## Proteins of a natural Antarctic coastal phytoplankton community in an unamended shipboard incubation (1 to 155 of 310)

Seawater containing the natural phytoplankton community of Terra Nova Bay in the Ross Sea was incubated aboard ship during the austral summer. This sample is the unamended control, with no added zinc or iron, from an experiment testing whether these trace metals limit algal growth. The biomass was collected on glass-fibre filters. Its proteins were identified by matching peptides to reference sequences, so the species named for each protein are its closest database match, not a confirmed taxonomic assignment.

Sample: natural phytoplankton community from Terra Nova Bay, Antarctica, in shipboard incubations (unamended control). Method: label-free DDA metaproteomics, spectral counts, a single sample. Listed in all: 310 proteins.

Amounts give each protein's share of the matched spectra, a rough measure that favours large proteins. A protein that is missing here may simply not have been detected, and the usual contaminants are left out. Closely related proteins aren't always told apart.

GUITHDRAFT_155759 (Tubulin beta chain) from Guillardia theta: 46000 ppm; rbcL (Ribulose bisphosphate carboxylase large chain) from Phaeocystis antarctica: 40000 ppm; GUITHDRAFT_150645 (Tubulin alpha chain) from Guillardia theta: 29000 ppm; A0A3B6UEX0 (Ribulose bisphosphate carboxylase large chain) from Skeletonema marinoi: 29000 ppm; CCMP2556_LOCUS34149 (C2 domain-containing protein) from Durusdinium trenchii: 23000 ppm; atpB (ATP synthase subunit beta) from Phaeocystis antarctica: 23000 ppm; TUBB1 (Tubulin beta-1/beta-2 chain) from Chlamydomonas reinhardtii: 22000 ppm; rbcS (Multifunctional fusion protein) from Phaeocystis antarctica: 17000 ppm; PANT1444_LOCUS3371 (Tubulin beta chain) from Phaeocystis antarctica: 15000 ppm.
PANT1444_LOCUS8548 (Uncharacterized protein) from Phaeocystis antarctica: 15000 ppm; PANT1444_LOCUS1157 (Tr-type G domain-containing protein) from Phaeocystis antarctica: 13000 ppm; PANT1444_LOCUS2762 (Histidine kinase/HSP90-like ATPase domain-containing protein) from Phaeocystis antarctica: 12000 ppm; PANT1444_LOCUS16923 (Phosphoglycerate kinase) from Phaeocystis antarctica: 12000 ppm; WJX84_006067 (Tubulin alpha chain) from Apatococcus fuscideae: 12000 ppm; QTG54_007816 (Tubulin alpha chain) from Skeletonema marinoi: 11000 ppm; PANT1444_LOCUS10410 (Tr-type G domain-containing protein) from Phaeocystis antarctica: 11000 ppm; PANT1444_LOCUS20575 (ATP synthase subunit beta) from Phaeocystis antarctica: 9900 ppm; CCMP2556_LOCUS33140 (Tubulin beta chain) from Durusdinium trenchii: 8700 ppm.
rbcL (Ribulose bisphosphate carboxylase large chain) from Teleaulax amphioxeia: 8200 ppm; clpC (Clp protease ATP binding subunit) from Phaeocystis antarctica: 8200 ppm; QTG54_006588 (Heat shock protein 70 family protein) from Skeletonema marinoi: 7900 ppm; tufA (Elongation factor Tu) from Phaeocystis antarctica: 7900 ppm; At1g07660 (Histone H4) from Arabidopsis thaliana: 7900 ppm; dnaK (Chaperone protein DnaK) from Phaeocystis antarctica: 7900 ppm; PANT1444_LOCUS10660 (ADP-ribosylation factor) from Phaeocystis antarctica: 7600 ppm; PANT1444_LOCUS7470 (Large ribosomal subunit protein uL4 C-terminal domain-containing protein) from Phaeocystis antarctica: 7400 ppm; QTG54_005071 (Histone H2B) from Skeletonema marinoi: 7400 ppm.
PANT1444_LOCUS12578 (ATP synthase subunit alpha) from Phaeocystis antarctica: 7100 ppm; atpB (ATP synthase subunit beta, chloroplastic) from Skeletonema marinoi: 6600 ppm; PANT1444_LOCUS7827 (Ubiquitin-like domain-containing protein) from Phaeocystis antarctica: 5900 ppm; SMAR0320_LOCUS21103 (Uncharacterized protein) from Skeletonema marinoi: 5600 ppm; QTG54_012151 (ATP synthase subunit beta) from Skeletonema marinoi: 5600 ppm; PANT1444_LOCUS10261 (Glyceraldehyde-3-phosphate dehydrogenase) from Phaeocystis antarctica: 5600 ppm; PANT1444_LOCUS15377 (Fructose-bisphosphate aldolase) from Phaeocystis antarctica: 5600 ppm; CCMP2556_LOCUS41727 (Histidine kinase/HSP90-like ATPase domain-containing protein) from Durusdinium trenchii: 5300 ppm; atpA (ATP synthase subunit alpha) from Phaeocystis antarctica: 5300 ppm.
atpA (ATP synthase subunit alpha, chloroplastic) from Skeletonema marinoi: 5300 ppm; PANT1444_LOCUS9660 (NAD-dependent epimerase/dehydratase domain-containing protein) from Phaeocystis antarctica: 5300 ppm; PANT1444_LOCUS2143 (Tubulin alpha chain) from Phaeocystis antarctica: 5300 ppm; cbbX (CbbX) from Phaeocystis antarctica: 4800 ppm; PANT1444_LOCUS8552 (Heat shock protein 70) from Phaeocystis antarctica: 4800 ppm; QTG54_014094 (Actin family protein) from Skeletonema marinoi: 4300 ppm; QTG54_007352 (Translation elongation factor 2) from Skeletonema marinoi: 4300 ppm; PANT1444_LOCUS8170 (Vesicle-fusing ATPase) from Phaeocystis antarctica: 4100 ppm; GUITHDRAFT_161592 (Heat shock protein 70) from Guillardia theta: 4100 ppm.
TUBA2 (Tubulin alpha-2 chain) from Arabidopsis thaliana: 4100 ppm; PANT1444_LOCUS15265 (Small ribosomal subunit protein uS15 N-terminal domain-containing protein) from Phaeocystis antarctica: 4100 ppm; rbcS (Multifunctional fusion protein) from Skeletonema marinoi: 4100 ppm; PANT1444_LOCUS14979 (ADP-ribosylation factor) from Phaeocystis antarctica: 4100 ppm; SCF082_LOCUS6223 (Adenosylhomocysteinase (AdoHcyase) (S-adenosyl-L-homocysteine hydrolase)) from Durusdinium trenchii: 3800 ppm; PANT1444_LOCUS19374 (Uncharacterized protein) from Phaeocystis antarctica: 3800 ppm; SCF082_LOCUS50284 (H(+)-transporting two-sector ATPase) from Durusdinium trenchii: 3800 ppm; PANT1444_LOCUS8165 (AAA+ ATPase domain-containing protein) from Phaeocystis antarctica: 3800 ppm; QTG54_012086 (Phosphoglycerate kinase) from Skeletonema marinoi: 3600 ppm.
QTG54_007057 (Translation elongation factor 1-alpha) from Skeletonema marinoi: 3600 ppm; PANT1444_LOCUS1775 (Uncharacterized protein) from Phaeocystis antarctica: 3600 ppm; rbcS (Multifunctional fusion protein) from Teleaulax amphioxeia: 3600 ppm; psbB (Photosystem II CP47 reaction center protein) from Phaeocystis antarctica: 3600 ppm; QTG54_007819 (Galactose mutarotase N-terminal barrel domain-containing protein) from Skeletonema marinoi: 3300 ppm; SCF082_LOCUS19699 (Calmodulin) from Durusdinium trenchii: 3300 ppm; QTG54_007244 (Nucleoside diphosphate kinase) from Skeletonema marinoi: 3300 ppm; PANT1444_LOCUS6921 (Ribosomal protein) from Phaeocystis antarctica: 3100 ppm; PANT1444_LOCUS8845 (Large ribosomal subunit protein uL18 C-terminal eukaryotes domain-containing protein) from Phaeocystis antarctica: 3100 ppm.
eEF1alpha1 (Elongation factor 1-alpha 1) from Drosophila melanogaster: 3100 ppm; PANT1444_LOCUS10839 (Uncharacterized protein) from Phaeocystis antarctica: 3100 ppm; QTG54_008778 (Vacuolar proton pump subunit B) from Skeletonema marinoi: 3100 ppm; QTG54_012949 (ATP synthase subunit alpha) from Skeletonema marinoi: 3100 ppm; PANT1444_LOCUS13272 (fructose-bisphosphatase) from Phaeocystis antarctica: 3100 ppm; rps7 (Ribosomal protein S7) from Phaeocystis antarctica: 3100 ppm; SCF082_LOCUS26041 (V-type proton ATPase subunit B (V-ATPase subunit B) (Vacuolar proton pump subunit B)) from Durusdinium trenchii: 3100 ppm; CCMP2556_LOCUS4906 (Uncharacterized protein) from Durusdinium trenchii: 2800 ppm; SMAR0320_LOCUS16577 (H(+)-exporting diphosphatase) from Skeletonema marinoi: 2800 ppm.
PANT1444_LOCUS8585 (14-3-3 domain-containing protein) from Phaeocystis antarctica: 2800 ppm; PANT1444_LOCUS9932 (ADP/ATP translocase) from Phaeocystis antarctica: 2800 ppm; PANT1444_LOCUS8553 (Heat shock protein 70) from Phaeocystis antarctica: 2800 ppm; PANT1444_LOCUS20531 (Guanine nucleotide-binding protein subunit beta-like protein) from Phaeocystis antarctica: 2800 ppm; PANT1444_LOCUS17041 (Ribosomal protein) from Phaeocystis antarctica: 2500 ppm; GUITHDRAFT_159541 (RNA helicase) from Guillardia theta: 2500 ppm; rpl2 (Large ribosomal subunit protein uL2m) from Phaeocystis antarctica: 2500 ppm; PANT1444_LOCUS18056 (Adenosine kinase) from Phaeocystis antarctica: 2500 ppm; TUBB8 (Tubulin beta-8 chain) from Arabidopsis thaliana: 2500 ppm.
atpD (ATP synthase CF1 delta subunit) from Phaeocystis antarctica: 2500 ppm; SCF082_LOCUS11930 (S-adenosylmethionine synthase) from Durusdinium trenchii: 2300 ppm; act-1 (Actin-1) from Caenorhabditis elegans: 2300 ppm; TUBA2 (Tubulin alpha-2 chain) from Chlamydomonas reinhardtii: 2300 ppm; GUITHDRAFT_64866 (ATP synthase subunit beta) from Guillardia theta: 2300 ppm; QTG54_005441 (40S ribosomal protein S18) from Skeletonema marinoi: 2300 ppm; PANT1444_LOCUS21007 (Proteasome subunit alpha type) from Phaeocystis antarctica: 2300 ppm; QTG54_001012 (Glyceraldehyde-3-phosphate dehydrogenase) from Skeletonema marinoi: 2300 ppm; SCF082_LOCUS13628 (Heat shock 70 kDa protein (HSP70) (74.3 kDa protein) (Cytoplasmic antigen)) from Durusdinium trenchii: 2300 ppm.
PANT1444_LOCUS11531 (Polyadenylate-binding protein) from Phaeocystis antarctica: 2300 ppm; PANT1444_LOCUS2960 (RNA helicase) from Phaeocystis antarctica: 2300 ppm; PANT1444_LOCUS7089 (T-complex protein 1 subunit eta) from Phaeocystis antarctica: 2000 ppm; PANT1444_LOCUS5084 (KOW domain-containing protein) from Phaeocystis antarctica: 2000 ppm; PANT1444_LOCUS13911 (Large ribosomal subunit protein uL6 alpha-beta domain-containing protein) from Phaeocystis antarctica: 2000 ppm; rpl5 (Ribosomal protein L5) from Phaeocystis antarctica: 2000 ppm; hEFL-1 (Translation elongation factor 1 like-protein) from Guillardia theta: 2000 ppm; PANT1444_LOCUS7627 (Phosphoglycerate kinase) from Phaeocystis antarctica: 2000 ppm; PANT1444_LOCUS15705 (Clathrin heavy chain) from Phaeocystis antarctica: 2000 ppm.
cpeB (Phycoerythrin beta subunit) from Teleaulax amphioxeia: 2000 ppm; groL (Chaperonin GroEL) from Ectopseudomonas mendocina: 2000 ppm; rps8 (Ribosomal protein S8) from Phaeocystis antarctica: 2000 ppm; PANT1444_LOCUS2850 (ABC transporter domain-containing protein) from Phaeocystis antarctica: 2000 ppm; atpG (ATP synthase CF0 B' subunit) from Phaeocystis antarctica: 2000 ppm; PANT1444_LOCUS19259 (CCT-beta) from Phaeocystis antarctica: 2000 ppm; PANT1444_LOCUS1709 (Ribosomal protein L15) from Phaeocystis antarctica: 2000 ppm; SCF082_LOCUS49521 (Tubulin alpha chain) from Durusdinium trenchii: 2000 ppm; PANT1444_LOCUS2509 (Uncharacterized protein) from Phaeocystis antarctica: 2000 ppm.
rpl6 (Ribosomal protein L6) from Phaeocystis antarctica: 2000 ppm; PANT1444_LOCUS3709 (Pyruvate carboxylase) from Phaeocystis antarctica: 2000 ppm; PDX11 (Pyridoxal 5'-phosphate synthase subunit PDX1.1) from Arabidopsis thaliana: 2000 ppm; PANT1444_LOCUS10262 (Glyceraldehyde-3-phosphate dehydrogenase) from Phaeocystis antarctica: 2000 ppm; SCF082_LOCUS3925 (60S ribosomal protein L30) from Durusdinium trenchii: 2000 ppm; PANT1444_LOCUS20961 (EF-hand domain-containing protein) from Phaeocystis antarctica: 2000 ppm; SMAR0320_LOCUS11661 (Glyceraldehyde-3-phosphate dehydrogenase) from Skeletonema marinoi: 1800 ppm; rps10 (Ribosomal protein S10) from Phaeocystis antarctica: 1800 ppm; PANT1444_LOCUS9812 (Phosphoglycerate dehydrogenase) from Phaeocystis antarctica: 1800 ppm.
ben-1 (Tubulin beta chain) from Caenorhabditis elegans: 1800 ppm; PANT1444_LOCUS1302 (Uncharacterized protein) from Phaeocystis antarctica: 1800 ppm; PANT1444_LOCUS3952 (60S acidic ribosomal protein P0) from Phaeocystis antarctica: 1800 ppm; rpoC (DNA-directed RNA polymerase subunit beta') from Ectopseudomonas mendocina: 1800 ppm; CCMP2556_LOCUS34148 (Small ribosomal subunit protein uS7 domain-containing protein) from Durusdinium trenchii: 1800 ppm; PANT1444_LOCUS17339 (Proteasome subunit beta) from Phaeocystis antarctica: 1800 ppm; CHLRE_03g204250v5 (Adenosylhomocysteinase) from Chlamydomonas reinhardtii: 1800 ppm; QTG54_016853 (Transketolase) from Skeletonema marinoi: 1800 ppm; atpD (ATP synthase subunit beta) from Ectopseudomonas mendocina: 1800 ppm.
PANT1444_LOCUS16980 (phosphopyruvate hydratase) from Phaeocystis antarctica: 1800 ppm; PANT1444_LOCUS10263 (Glyceraldehyde 3-phosphate dehydrogenase catalytic domain-containing protein) from Phaeocystis antarctica: 1800 ppm; PANT1444_LOCUS15629 (Small ribosomal subunit protein eS1) from Phaeocystis antarctica: 1800 ppm; PANT1444_LOCUS18692 (RNA helicase) from Phaeocystis antarctica: 1800 ppm; WJX84_004846 (BRCT domain-containing protein) from Apatococcus fuscideae: 1800 ppm; GUITHDRAFT_96974 (Tubulin beta chain) from Guillardia theta: 1800 ppm; rps5 (Small ribosomal subunit protein uS5c) from Phaeocystis antarctica: 1800 ppm; CCMP2556_LOCUS31381 (Glyceraldehyde-3-phosphate dehydrogenase) from Durusdinium trenchii: 1800 ppm; chlI (Mg-protoporphyrin IX chelatase) from Phaeocystis antarctica: 1800 ppm.
PANT1444_LOCUS22103 (NAC-A/B domain-containing protein) from Phaeocystis antarctica: 1800 ppm; PANT1444_LOCUS12218 (H(+)-transporting two-sector ATPase) from Phaeocystis antarctica: 1800 ppm; act1 (Major actin) from Dictyostelium discoideum: 1500 ppm; A0A0C3SG50 (Ribulose bisphosphate carboxylase large chain) from Guillardia theta: 1500 ppm; tufA (Elongation factor Tu, chloroplastic) from Skeletonema marinoi: 1500 ppm; tufA (Elongation factor Tu) from Teleaulax amphioxeia: 1500 ppm; PANT1444_LOCUS3128 (Uncharacterized protein) from Phaeocystis antarctica: 1500 ppm; RPL23Ae (Large subunit ribosomal protein L23Ae, cytoplasmic) from Guillardia theta: 1500 ppm; PANT1444_LOCUS21077 (Ribosomal protein S23) from Phaeocystis antarctica: 1500 ppm.
PANT1444_LOCUS13770 (Ribosomal protein L32) from Phaeocystis antarctica: 1500 ppm; AN1_LOCUS5480 (Tubulin alpha chain) from Arabidopsis thaliana: 1500 ppm; QTG54_015031 (H(+)-transporting two-sector ATPase) from Skeletonema marinoi: 1500 ppm; PANT1444_LOCUS20093 (Eukaryotic translation initiation factor 5A) from Phaeocystis antarctica: 1500 ppm; CCMP2556_LOCUS42451 (phosphopyruvate hydratase) from Durusdinium trenchii: 1500 ppm; SCF082_LOCUS28232 (Vacuolar-processing enzyme (VPE) (Legumain-like proteinase) (LLP)) from Durusdinium trenchii: 1500 ppm; PANT1444_LOCUS20532 (60S ribosomal protein L13) from Phaeocystis antarctica: 1500 ppm; PANT1444_LOCUS19329 (Flavodoxin-like domain-containing protein) from Phaeocystis antarctica: 1500 ppm; PANT1444_LOCUS19411 (Semialdehyde dehydrogenase NAD-binding domain-containing protein) from Phaeocystis antarctica: 1500 ppm.
HSP90-1 (Heat shock protein 90-1) from Arabidopsis thaliana: 1500 ppm; PANT1444_LOCUS9675 (Elongation factor Ts) from Phaeocystis antarctica: 1500 ppm.

The most abundant proteins are core cell machinery: tubulins, the RuBisCO carbon-fixing enzyme, ATP synthase subunits, elongation factors and heat-shock chaperones. Many are attributed to the haptophyte Phaeocystis antarctica, which commonly dominates Ross Sea blooms. Highly conserved proteins such as histones and RuBisCO can match entries from unrelated organisms, including land plants, so their species labels should not be read literally.